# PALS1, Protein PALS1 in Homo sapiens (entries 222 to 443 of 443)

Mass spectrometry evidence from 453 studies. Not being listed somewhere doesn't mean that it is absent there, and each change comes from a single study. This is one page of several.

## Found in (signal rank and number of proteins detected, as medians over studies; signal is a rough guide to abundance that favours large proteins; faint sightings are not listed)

SUM159PT cells | no. 3800 of 6000 (4 studies, 1900 to 4300)
SK-MEL-28 cells | no. 5000 of 11000 (1 study)
H441 cells | no. 4300 of 7700 (2 studies, 4000 to 4500)
H4 cells | no. 3500 of 5100 (1 study)
KM12SM cells | no. 4000 of 6700 (1 study)
JHOC-5 cells | no. 4000 of 6900 (2 studies, 3200 to 4900)
LPS141 cells | no. 4000 of 6600 (1 study)
fibroblasts (Homo sapiens with human cytomegalovirus) | no. 4000 of 6600 (1 study)
OCI-Ly1 cells | no. 4400 of 7900 (1 study)
CaOV3 cells | no. 3500 of 5000 (1 study)
HCT-15 cells | no. 3600 of 5400 (1 study)
iPSC-derived cardiomyocytes | no. 3900 of 6200 (3 studies, 2700 to 3900)
LX-2 cells | no. 4200 of 7300 (2 studies, 3600 to 4800)
HT-29 cells | no. 4700 of 9100 (3 studies, 2700 to 5400)
pericytes (Homo sapiens with Severe acute respiratory syndrome coronavirus 2) | no. 4000 of 6500 (1 study)
1321N1 cells | no. 5100 of 11000 (1 study)
pericytes (Homo sapiens with Human immunodeficiency virus 1 with Severe acute respiratory syndrome coronavirus 2) | no. 4000 of 6500 (1 study)
pericytes | no. 4000 of 6500 (1 study)
22Rv1 cells | no. 4100 of 6700 (3 studies, 2300 to 4300)
HCT116 cells | no. 4500 of 8300 (7 studies, 3100 to 5400)
prostate cancer cells | no. 4600 of 8400 (2 studies, 4500 to 4600)
pancreatic neuroendocrine neoplasm | no. 4200 of 7000 (1 study)
EGI-1 cells | no. 3800 of 5800 (1 study)
A549-ACE2 cells (Homo sapiens with Severe acute respiratory syndrome-related coronavirus) | no. 3800 of 5700 (1 study)
LS180 cells | no. 5300 of 11000 (1 study)
cervical squamous cell carcinoma cells | no. 4000 of 6300 (1 study)
stem cell-derived cerebral organoids | no. 3800 of 5600 (1 study)
TT cells | no. 4600 of 8100 (1 study)
mesangial cells | no. 4200 of 6800 (1 study)
tumor pericytes | no. 3800 of 5600 (1 study)
KM12C cells | no. 4200 of 6800 (1 study)
SW620 cells | no. 4400 of 7300 (2 studies, 4100 to 4700)
MIA PaCa-2 cells | no. 4800 of 8600 (1 study)
melanoma cells | no. 4500 of 7400 (1 study)
germinal vesicle oocytes | no. 4000 of 6000 (1 study)
MAST109 cells | no. 4800 of 8700 (1 study)
QBI-293 cells | no. 4300 of 7000 (1 study)
KCNR cells | no. 4900 of 8700 (1 study)
HEK293 Flp-In cells | no. 4800 of 8400 (1 study)
metastatic pancreatic ductal adenocarcinoma tumor | no. 4400 of 7000 (1 study)
IMR-90 cells | no. 4500 of 7500 (1 study)
enteroids | no. 4200 of 6300 (1 study)
medulloblastoma | no. 4800 of 8200 (1 study)
KBM-7 cells | no. 4600 of 7500 (1 study)
medulloblastoma tumor | no. 4800 of 8300 (1 study)
NB1 cells | no. 4900 of 8300 (2 studies, 4600 to 5200)
cardiac organoids | no. 4400 of 6600 (1 study)
VL-17A cells | no. 4200 of 6100 (1 study)
ovarian clear cell carcinoma cells | no. 4200 of 6100 (1 study)
blood outgrowth endothelial cells | no. 5000 of 8300 (1 study)
HUVEC | no. 5200 of 8900 (2 studies, 4800 to 5500)
lung endothelial cells | no. 5100 of 8500 (1 study)
kidney endothelial cells | no. 5100 of 8500 (1 study)
aortic endothelial cells | no. 5100 of 8600 (1 study)
Mast97 cells | no. 5200 of 8700 (1 study)
HepG2 cells | no. 5000 of 8000 (10 studies, middle half 3800 to 5300)
intestinal organoid monolayers (Homo sapiens with microbial community) | no. 4400 of 6300 (1 study)
brain endothelial cells | no. 5100 of 8500 (1 study)
cardiac endothelial cells | no. 5100 of 8400 (1 study)
liver endothelial cells | no. 5100 of 8400 (1 study)
patient-derived tumoroids | no. 4600 of 6600 (1 study)
BE(2)-C cells | no. 4900 of 7400 (1 study)
Jurkat cells | no. 5200 of 8300 (2 studies, 4500 to 5900)
RC-K8 cells | no. 5100 of 7800 (1 study)
thoracic aorta | no. 4700 of 6800 (1 study)
ovarian tumor | no. 5500 of 8900 (1 study)
lentoid bodies | no. 5500 of 8700 (1 study)
cultured cancer cells | no. 5400 of 8300 (1 study)
colon organoids | no. 5100 of 7500 (1 study)
NCI-H929 cells | no. 5500 of 8500 (1 study)
PSN1 cells | no. 5700 of 8900 (1 study)
JJN-3 cells | no. 5800 of 8400 (1 study)
MM.1S cells | no. 5800 of 8300 (1 study)
Merkel cell carcinoma xenograft tumor (Homo sapiens with Mus musculus) | no. 6700 of 11000 (1 study)
colorectal tumor | no. 6900 of 10000 (1 study)

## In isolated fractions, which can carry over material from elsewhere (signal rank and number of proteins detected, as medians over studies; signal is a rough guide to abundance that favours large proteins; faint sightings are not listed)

retinal pigment epithelium, mitochondria-enriched fraction | no. 430 of 4100 (1 study)
seminal plasma, extracellular vesicles | no. 350 of 2200 (1 study)
MCF10A cells, extracellular vesicles | no. 350 of 2100 (1 study)
Caco-2 cells, extracellular vesicles | no. 330 of 1700 (1 study)
ARPE-19 cells, early endosomes | no. 410 of 2600 (1 study)
A549 cells, early endosomes (Homo sapiens with Influenza A virus) | no. 720 of 7400 (1 study)
nasal epithelial cells, mucus | no. 580 of 4000 (1 study)
urine, extracellular vesicles | no. 430 of 1500 (1 study)
bronchial epithelial cells, mucus | no. 700 of 4000 (1 study)
amniotic fluid, extracellular vesicles | no. 760 of 4100 (2 studies, 350 to 1200)
HEK293T cells, extracellular vesicles | no. 820 of 4200 (1 study)
Kelly cells, plasma membrane | no. 770 of 3400 (1 study)
A549 cells, late endosomes (Homo sapiens with Influenza A virus) | no. 1200 of 7200 (1 study)
PC-3 cells, membranes | no. 940 of 4600 (1 study)
NB-EBC1 cells, plasma membrane | no. 1200 of 5000 (1 study)
IMR-5 cells, plasma membrane | no. 1200 of 4500 (1 study)
Huh7 cells, nucleus | no. 1200 of 4200 (1 study)
naive pluripotent stem cells, chromatin | no. 1400 of 5600 (1 study)
HEK293 cells, chromatin | no. 1300 of 4500 (1 study)

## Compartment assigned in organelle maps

plasma membrane | HFFF2 cells, fibroblasts, HEK293 cells
cytosol (UniProt gives Golgi and cell membrane) | SGBS adipocytes

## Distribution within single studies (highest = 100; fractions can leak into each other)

endometrium cancer cell lines 100, prostate cancer cell lines 96, ovary cancer cell lines 88, esophagus cancer cell lines 84, down to haematopoietic and lymphoid cancer cell lines 18
foreskin fibroblasts 100, embryoid bodies 81, induced pluripotent stem cells 55
TANOUE cells 100, NALM-6 cells 77, HPB-ALL cells 75, MOLT-4 cells 75, down to Kasumi-10 cells 30
KYSE-270 cells 100, SU.86.86 cells 87, COR-L24 cells 83, TT cells 40
Caco-2 cells membranes 100
RPE1 cells 100, U2OS cells 85, HEK293T cells 58, HCT116 cells 38
NCI-H1975 cells 100, NCI-H2030 cells 84, A431 cells 81, MCF7 cells 80, down to Jurkat cells 12
Panc 10.05 cells 100, PANC-1 cells 95, SW1990 cells 85, HPAC cells 16, down to MIA PaCa-2 cells 7
fractions of neural stem cells: nucleus 100, whole 55, cytosol 35

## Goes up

EBV infection (7 days) vs uninfected — primary B cells isolated from human peripheral blood and cultured — 1.5× (n=3)
90 days of differentiation vs undifferentiated stem cells — human neocortex-derived neuroepithelial stem cell cultures — 1.7× (n=3)
120 days of differentiation vs undifferentiated stem cells — human neocortex-derived neuroepithelial stem cell cultures — 1.9× (n=2)
embryoid bodies vs iPSCs — embryoid bodies differentiated from human hi12 iPSCs vs human hi12 induced pluripotent stem cells — 1.4× (n=3)
embryoid body differentiation vs undifferentiated stem cells — embryoid bodies differentiated from human H9 embryonic stem cells vs human H9 embryonic stem cells — 1.5× (n=3)
embryoid body differentiation vs undifferentiated stem cells — embryoid bodies differentiated from human HS980 embryonic stem cells vs human HS980 embryonic stem cells — 1.5× (n=3)
BRG1 knockout after 8 months vs early time point — human HCT116 colorectal cancer cells — 1.5× (n=2)
E326K GCase overexpression vs empty vector — human Flp-In T-REx HEK293 cells inducibly expressing V5-FLAG-tagged GCase or empty vector — 1.3× (n=2)
induced hepatocytes vs iPSCs, both control — induced hepatocytes differentiated from human iPSCs in culture vs human induced pluripotent stem cells — 2.3× (n=5)
day 17 of differentiation vs day 0 — human induced pluripotent stem cells differentiated into keratinocytes in culture — 1.6× (n=5)
day 7 of differentiation vs day 0 iPSCs — human Ff-I01 iPSCs differentiated into hepatocyte-like cells in 2D culture — 1.9× (n=3)
day 9 of differentiation vs day 0 iPSCs — human Ff-I01 iPSCs differentiated into hepatocyte-like cells in 2D culture — 2× (n=3)
day 11 of differentiation vs day 0 iPSCs — human Ff-I01 iPSCs differentiated into hepatocyte-like cells in 2D culture — 2.2× (n=3)
day 13 of differentiation vs day 0 iPSCs — human Ff-I01 iPSCs differentiated into hepatocyte-like cells in 2D culture — 4.1× (n=3); this study has 2 more such comparisons
chronic BRAF-inhibitor resistant vs parental, both DMSO-treated — human K029A melanoma cells — 1.8× (n=3)
triciribine (24 h) vs DMSO (24 h) — human KASUMI-10 acute lymphoblastic leukemia cells — 1.3× (n=4)
PUM2 siRNA vs non-targeting siRNA — human KGN granulosa tumor cells — 2× (n=3)
10 nM R1881 vs ethanol vehicle — human LNCaP cells grown in charcoal-stripped serum medium — 1.9× (n=3)
FGF2 (24 h) vs control — human MCF-7 breast cancer cells — 1.6× (n=3)
3 nM carfilzomib (16 h) vs DMSO — human OPM2 multiple myeloma cells — 1.7× (n=3)
5 uM brequinar (7 days) vs DMSO — human PaTu-8902 pancreatic cancer cells — 1.3× (n=3)
long-term zinc treatment vs untreated — human PC-3 prostate cancer cells — 2.4× (n=3)
day 3 vs day 0 of neuronal induction, 2D culture — human ReNcell neural stem cells differentiated into neurons — 1.3× (n=2)
day 8 vs day 0 of neuronal induction, 2D culture — human ReNcell neural stem cells differentiated into neurons — 1.6× (n=2)
day 18 vs day 0 of neuronal induction, 2D culture — human ReNcell neural stem cells differentiated into neurons — 1.5× (n=2)
day 3 vs day 0 of neuronal induction, 3D culture — human ReNcell neural stem cells differentiated into neurons — 1.6× (n=2); this study has 2 more such comparisons
palbociclib alone (enlarged) vs palbociclib plus Torin1 for 6 days — human RPE1 cells arrested in G1 with palbociclib — 1.6× (n=3)
enlarged cells vs contact-inhibited cells, both in palbociclib for 6 days — human RPE1 cells arrested in G1 with palbociclib — 1.4× (n=3)
2 days after wounding vs 1 day after wounding — full-thickness skin biopsies from leg wounds of healthy older adults — 2.3× (n=14)
7 days after wounding vs 1 day after wounding — full-thickness skin biopsies from leg wounds of healthy older adults — 2.5× (n=14)
4 days vs 0 min of differentiation — human pluripotent stem cells differentiating into cerebral organoids — 1.5× (n=4)
8 days vs 0 min of differentiation — human pluripotent stem cells differentiating into cerebral organoids — 1.7× (n=4)
MZ1-resistant vs parental — human SUM159 breast cancer cells — 1.7× (n=4)
2% DMSO vs N2B27 medium without DMSO — human naive pluripotent stem cells differentiated in 2D culture toward trophectoderm — 1.6×
1 nM R1881 for 28 h vs DMSO — human VCaP prostate cancer cells after 2 days in hormone-deprived medium — 1.6× (n=3)
reconditioning with whole blood vs decellularized — tissue-engineered human veins — 1.3× (n=15)

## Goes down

CR-1-31-B (10 nM, 36 h) vs DMSO — human A375 melanoma cells — 1.7× (n=4)
CR-1-31-B (10 nM, 36 h) vs DMSO — BRAF-inhibitor-resistant human A375R melanoma cells selected with PLX4032 — 1.9× (n=4)
doxycycline-induced EWSR1-FLI1 knockdown vs untreated — human A673 Ewing sarcoma cells with doxycycline-inducible EWSR1-FLI1 shRNA — 1.7× (n=3)
3D culture vs 2D culture — human C3A hepatocellular carcinoma cells — 2.1× (n=3)
cortical organoids (IDMA medium) vs undifferentiated iPSCs — 10-week cortical organoids differentiated from human induced pluripotent stem cells vs human induced pluripotent stem cells (UCLiOO017-A-1 line) — 8.4× (n=3)
cortical organoids (BrainPhys medium) vs undifferentiated iPSCs — 10-week cortical organoids differentiated from human induced pluripotent stem cells vs human induced pluripotent stem cells (UCLiOO017-A-1 line) — 15× (n=3)
Torin plus ATR inhibitor vs Torin alone — cultured human cells (FamC set) — 1.4× (n=4)
Torin plus CK2 inhibitor vs Torin alone — cultured human cells (FamB set) — 1.4× (n=4)
Torin plus ATR inhibitor vs Torin alone — cultured human cells (FamB set) — 1.4× (n=4)
conversion into adipocyte-like cells vs non-converted fibroblasts — normal human dermal fibroblasts cultured in vitro — 13× (n=6)
cysteine-free medium vs complete medium (24 h) — human HEK293T cells — 1.8× (n=4)
MLN4924 vs DMSO in cysteine-free medium — human HEK293T cells — 1.5× (n=4)
day 7 of neuronal induction vs undifferentiated iPSCs — human iPSC-derived cells carrying doxycycline-inducible NGN2, cultured feeder-free — 7.2× (n=3)
day 14 of neuronal induction vs undifferentiated iPSCs — human iPSC-derived cells carrying doxycycline-inducible NGN2, cultured feeder-free — 2.3× (n=3)
iPSC 201B7 vs parental dermal fibroblasts — human induced pluripotent stem cells 201B7 vs human dermal fibroblasts HDF1388 in culture — 1.7× (n=3)
passage 0 vs day 17 of differentiation — human induced pluripotent stem cells differentiated into keratinocytes in culture — 1.8× (n=5)
day 10 of neuronal differentiation vs undifferentiated iPSCs — human KOLF2.1J iPSCs differentiated into neurons in culture — quantified only in day 0 (n=5)
day 14 of neuronal differentiation vs undifferentiated iPSCs — human KOLF2.1J iPSCs differentiated into neurons in culture — quantified only in day 0 (n=5)
day 21 of neuronal differentiation vs undifferentiated iPSCs — human KOLF2.1J iPSCs differentiated into neurons in culture — quantified only in day 0 (n=5)
day 34 vs day 22 of differentiation — kidney organoids differentiated from human induced pluripotent stem cells — 9.8× (n=3)
lung tumor vs normal tumor-adjacent tissue — lung tissue of non-small cell lung cancer patients — 2.8× (n=25)
CL1-5 cell line vs CL1-0 cell line — membrane proteins from human lung adenocarcinoma cell lines — 1.9× (n=3)
actinomycin D (18 h) vs untreated — human MDA-MB-231 breast cancer cells — 1.9× (n=5)
doxycycline-induced CDS2 knockout vs DMSO vehicle — human OMM2.5 uveal melanoma cells expressing Cas9 with a doxycycline-inducible CDS2 sgRNA — 1.4× (n=3)
5 uM brequinar (24 h) vs DMSO — human PaTu-8988T pancreatic cancer cells — 1.3× (n=3)
rosiglitazone vs DMSO (8 days) — in vitro differentiated human SGBS adipocytes — 1.7× (n=3)
10 µM TBBPA vs DMSO (8 days) — in vitro differentiated human SGBS adipocytes — 1.6× (n=4)
10 µM TBBPS vs DMSO (8 days) — in vitro differentiated human SGBS adipocytes — 1.6× (n=4)
10 µM TCBPA vs DMSO (8 days) — in vitro differentiated human SGBS adipocytes — 1.5× (n=4)
differentiated vs undifferentiated, wild type — human SH-SY5Y neuroblastoma cells — 1.6× (n=3)
doxycycline-induced EWSR1-FLI1 knockdown vs untreated — human SK-ES-1 Ewing sarcoma cells with doxycycline-inducible EWSR1-FLI1 shRNA — 1.6× (n=3)
MVA infection (12 h) vs mock-infected (12 h) — PMA-differentiated human THP-1 macrophages — 1.7× (n=2)
MVA infection with cytosine arabinoside (12 h) vs mock-infected (12 h) — PMA-differentiated human THP-1 macrophages — 1.6× (n=2)

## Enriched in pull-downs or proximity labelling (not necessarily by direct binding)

CAR-BirA BioID vs control construct — streptavidin pull-downs from human 16HBE bronchial epithelial cells — 7.8× (n=4)
FLAG-AK2 pull-down vs empty vector pull-down, both SDA crosslinked in cells — anti-FLAG pull-downs from human 293 cells transfected with FLAG-AK2 vs anti-FLAG pull-downs from human 293 cells transfected with empty vector — 3.5× (n=3)
GST-Spike tail (1237-1273) pull-down vs GST alone — glutathione-Sepharose pull-downs from human 293T cell lysate — 8× (n=3)
CD9-TurboID vs cytosolic TurboID, 60 min biotin — streptavidin pull-downs of biotinylated proteins from CD9-knockout human A549 lung epithelial cells — 4.3× (n=3)
CD9-TurboID vs cytosolic TurboID, 240 min biotin — streptavidin pull-downs of biotinylated proteins from CD9-knockout human A549 lung epithelial cells — quantified only in CD9 uninfected 240 min (n=3)
APEX-KCNK3 pull-down vs YFP or empty-vector control — streptavidin pull-downs of biotinylated proteins from human cells expressing APEX constructs — quantified only in APEX-KCNK3 (n=3)
miniTurbo-NEDD4-1 proximity labeling vs miniTurbo alone — streptavidin pull-downs of biotinylated proteins from human T-REx Flp-In HEK293 cells expressing Flag-miniTurbo — 6.2× (n=2)
YAP1 pull-down vs GFP alone pull-down — Strep-Tactin pull-downs of SH-tagged bait proteins from tetracycline-induced human T-REx HEK293 Flp-In cells — quantified only in YAP1 untreated (n=3)
LYN-miniTurbo pull-down vs GFP-miniTurbo, both DMSO — streptavidin pull-downs of miniTurbo proximity labelling in human Flp-In T-REx 293 cells — 4.6× (n=3)
YAP1 antibody IP in parental cells vs YAP1 antibody IP in YAP1 knockout cells — endogenous immunopurifications from human HEK293A cells — 210× (n=3)
miniTurbo-CSNK1G1 (30 min biotin) vs miniTurbo-V5 alone (60 min biotin) — streptavidin pull-downs from human HEK293T cells — 5.1× (n=3)
miniTurbo-CSNK1G3 (30 min biotin) vs miniTurbo-V5 alone (60 min biotin) — streptavidin pull-downs from human HEK293T cells — 3.6× (n=3)
PXN N-terminal proteoform pull-down vs eDHFR control — Virotrap particle anti-FLAG pull-downs from human HEK293T cells — quantified only in PXN proteoform (n=3)
endosome APEX2 (2xFYVE) vs cytosolic APEX2 (NES) — streptavidin pull-downs of APEX2-biotinylated proteins from human HEK293T cells — 2.1× (n=3)
Af1521 beads vs empty beads, with wild-type PARP14 expressed — Af1521 macrodomain pull-downs from human HEK293T cells expressing YFP-PARP14 vs empty control-bead pull-downs from human HEK293T cells expressing YFP-PARP14 — quantified only in WT Af1521 (n=5, technical repeats)
BirA-YAP pull-down vs BirA empty — streptavidin BioID pull-downs from human LX-2 hepatic stellate cells — quantified only in BirA-YAP (n=3)
BirA-TAZ pull-down vs BirA empty — streptavidin BioID pull-downs from human LX-2 hepatic stellate cells — quantified only in BirA-TAZ (n=3)

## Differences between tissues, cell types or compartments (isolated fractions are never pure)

late vs early endosomes, infected without amphotericin B — Homo sapiens A549 cells — 1.6× lower (n=3)
fibroblasts vs iPSCs — Homo sapiens — 1.7× higher (n=3)
foreskin fibroblasts vs H9 embryonic stem cells — Homo sapiens — 1.3× higher (n=3)
nuclear vs cytoplasmic fraction, mock-infected — Homo sapiens foreskin fibroblasts — 3.9× higher (n=3)
nuclear fraction vs cytoplasmic fraction — Homo sapiens HEK293F cells — 6.2× higher (n=4)
HepG2 cells vs PH5CH hepatocytes — Homo sapiens — 2.1× lower (n=3)
HUVECs vs iPSCs — Homo sapiens — 2× lower (n=3)
nucleus vs whole cell input — human neural stem cells — 1.8× higher (n=4)
nucleus vs cytosol — human neural stem cells — 2.8× higher (n=4)
ductal organoids vs exocrine tissue — Homo sapiens — 6.2× lower (n=2)
extracellular vesicles vs whole cell lysate — Homo sapiens trophectoderm stem cells — 4.8× higher (n=6)

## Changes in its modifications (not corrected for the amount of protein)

S143 phosphorylation (Q8N3R9): 10% serum (10 min) vs untreated — human HaCaT cells — 7.8× higher (n=4)
S245 phosphorylation (Q8N3R9): 10% serum (10 min) vs untreated — human DLD-1 cells — 2.3× higher (n=4)
S245 phosphorylation (Q8N3R9): okadaic acid vs untreated — human retinal pigment epithelial cells — 5.3× higher (n=3)
S25 phosphorylation (Q8N3R9): monkeypox virus infection (24 h) vs mock — human foreskin fibroblast HFF-1 cells — quantified only in MPXV 24 h (n=5)
S25 phosphorylation (Q8N3R9): cisplatin for 24 h vs untreated, V5-CT45 cells — human OVCAR5 ovarian cancer cells — 2.4× lower (n=4)
S25 phosphorylation (Q8N3R9): vvDD-IL2 vaccinia virus infection vs mock — human PANC-1 pancreatic carcinoma cells — 1.7× higher (n=4)
S25 phosphorylation (Q8N3R9): copanlisib plus subasumstat (24 h) vs vehicle control (24 h) — human pancreatic ductal adenocarcinoma cells — 2.1× lower (n=3)
S25 phosphorylation (Q8N3R9): LB-100 (4 µM, 12 h) vs untreated — human SW-480 colorectal adenocarcinoma cells — 2.1× higher (n=4)
S83 phosphorylation (Q8N3R9): cisplatin for 24 h vs untreated, V5 control cells — human OVCAR5 ovarian cancer cells — 3× lower (n=4)
S83 phosphorylation (Q8N3R9): cisplatin for 24 h vs untreated, V5-CT45 cells — human OVCAR5 ovarian cancer cells — 2.1× lower (n=4)
S83 phosphorylation (Q8N3R9): vvDD-IL2 vaccinia virus infection vs mock — human PANC-1 pancreatic carcinoma cells — 1.3× higher (n=4)
S84 phosphorylation (Q8N3R9): 10% serum (10 min) vs untreated — human HaCaT cells — 2.3× higher (n=4)
S84 phosphorylation (Q8N3R9): cisplatin for 24 h vs untreated, V5-CT45 cells — human OVCAR5 ovarian cancer cells — 2.1× lower (n=4)
S84 phosphorylation (Q8N3R9): vvDD-IL2 vaccinia virus infection vs mock — human PANC-1 pancreatic carcinoma cells — 1.4× higher (n=4)
S84 phosphorylation (Q8N3R9): 4 days vs 0 min of differentiation — human pluripotent stem cells differentiating into cerebral organoids — 1.9× higher (n=4)
S84 phosphorylation (Q8N3R9): 8 days vs 0 min of differentiation — human pluripotent stem cells differentiating into cerebral organoids — 2.3× higher (n=4)
Y243 phosphorylation (Q8N3R9): 10% serum (10 min) vs untreated — human HaCaT cells — 1.5× higher (n=4)
Y243 phosphorylation (Q8N3R9): imatinib-resistant ImR vs parental K562, both drug-free — human K562 chronic myeloid leukemia cells and their imatinib-resistant derivative ImR — 2.5× higher (n=4)
Y243 phosphorylation (Q8N3R9): regorafenib, selumetinib, vemurafenib and GDC-0994 combination vs vehicle — human SW620 colorectal carcinoma cells — 1.7× lower (n=2)
Y243 tyrosine phosphorylation (Q8N3R9): 3-IB-PP1 (120 min) vs DMSO — human TMD8 B-cell lymphoma cells expressing analog-sensitive CSK-T266G — 1.9× lower (n=2)